# CEP1 KDEL-tailed cysteine endopeptidase CEP1, Arabidopsis thaliana

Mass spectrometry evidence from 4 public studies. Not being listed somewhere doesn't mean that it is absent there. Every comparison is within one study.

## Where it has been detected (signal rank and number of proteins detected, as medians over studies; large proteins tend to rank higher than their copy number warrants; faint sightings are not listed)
dry seed	rank 1900 of 2800 (1 study)
seed	rank 3500 of 7800 (1 study)

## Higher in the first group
dry seeds of Arabidopsis thaliana; YFP-AFP2 overexpression vs dwa1 dwa2 double mutant, both in dwa1 dwa2 background: 2.1x (n=3)
Arabidopsis thaliana plants; nitrogen starvation vs control with nitrogen, in atg5 knockout: quantified only in atg5 N starvation (n=4)
Arabidopsis thaliana plants; nitrogen starvation vs control with nitrogen, in atg7 knockout: 7.1x (n=4)
Arabidopsis thaliana plants; nitrogen starvation vs control with nitrogen, in atg8 nine-gene mutant: 8.7x (n=4)

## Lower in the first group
seeds of Arabidopsis thaliana accession Cvi-0; imbibed (48 h) vs after-ripened seeds, monosomal fraction: 2.1x (n=3)